## UGT3A1, UDP-glucuronosyltransferase 3A1, Homo sapiens [Q6NUS8]

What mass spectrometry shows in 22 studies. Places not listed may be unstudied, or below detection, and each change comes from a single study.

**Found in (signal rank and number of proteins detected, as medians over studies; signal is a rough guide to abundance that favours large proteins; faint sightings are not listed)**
- kidney organoids [no. 930 of 4200 (1 study)]
- hepatic progenitor cells [no. 930 of 3400 (1 study)]
- kidney [no. 2500 of 4500 (3 studies, 2100 to 2500)]
- hepatocytes [no. 3000 of 5100 (3 studies, 2400 to 3400)]
- kidney tubulointerstitium [no. 3500 of 6800 (1 study)]
- kidney cortex [no. 3300 of 6200 (1 study)]
- induced hepatocytes [no. 3300 of 5900 (1 study)]
- liver spheroids [no. 3300 of 5900 (1 study)]
- iPSC-derived cardiomyocytes [no. 5200 of 11000 (1 study)]
- liver [no. 3900 of 6000 (4 studies, 3000 to 3900)]

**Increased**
- hepatic progenitor cells (day 9 of differentiation) derived from human embryonic stem cells | HNF4A DNA-binding domain deletion vs wild type, at day 9 | 3.2-fold (n=4)
- hepatic progenitor cells (day 9 of differentiation) derived from human embryonic stem cells | HNF4A SUMO consensus motif mutant (K365R, D367A) vs wild type, at day 9 | 2.6-fold (n=4)
- induced hepatocytes differentiated from human iPSCs in culture vs human induced pluripotent stem cells | induced hepatocytes vs iPSCs, both control | quantified only in iHep control (n=5)
- H9 human embryonic stem cells differentiating into induced neurons by NGN2 induction | day 1 vs day 0 of neuronal differentiation | 6.9-fold (n=2)
- H9 human embryonic stem cells differentiating into induced neurons by NGN2 induction | day 2 vs day 0 of neuronal differentiation | 14-fold (n=2)
- H9 human embryonic stem cells differentiating into induced neurons by NGN2 induction | day 4 vs day 0 of neuronal differentiation | 2.9-fold (n=2)
- human Ff-I01 iPSCs differentiated into hepatocyte-like cells in 2D culture | day 11 of differentiation vs day 0 iPSCs | 2.7-fold (n=3)
- human Ff-I01 iPSCs differentiated into hepatocyte-like cells in 2D culture | day 17 of differentiation vs day 0 iPSCs | 10-fold (n=2)
- human Ff-I01 iPSCs differentiated into hepatocyte-like cells in 2D culture | day 21 of differentiation vs day 0 iPSCs | 6.2-fold (n=3)
- fresh-frozen tumour tissue from patients with liver or bile duct cancers | hepatocellular carcinoma vs intrahepatic cholangiocarcinoma on normal liver | 54-fold (n=6)
- liver tissue of hepatocellular carcinoma patients | hepatocellular carcinoma tumor vs matched adjacent non-tumor tissue | 8.8-fold (n=8)

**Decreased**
- H9 human embryonic stem cells differentiating into induced neurons by NGN2 induction | day 6 vs day 0 of neuronal differentiation | 1.5-fold (n=2)
- H9 human embryonic stem cells differentiating into induced neurons by NGN2 induction | day 8 vs day 0 of neuronal differentiation | 2.2-fold (n=2)
- H9 human embryonic stem cells differentiating into induced neurons by NGN2 induction | day 10 vs day 0 of neuronal differentiation | 2.2-fold (n=2)
- H9 human embryonic stem cells differentiating into induced neurons by NGN2 induction | day 12 vs day 0 of neuronal differentiation | 3.2-fold (n=2)
- kidney organoids differentiated from human induced pluripotent stem cells | day 34 vs day 22 of differentiation | 4.8-fold (n=3)
- human NCI-H1944 lung adenocarcinoma cells | IFN-γ (48 h) vs no IFN-γ, both with negative control siRNA | 2.2-fold (n=3)
- human NCI-H1944 lung adenocarcinoma cells | IFN-γ (48 h) vs no IFN-γ, both with PTP4A1 siRNA | 1.8-fold (n=3)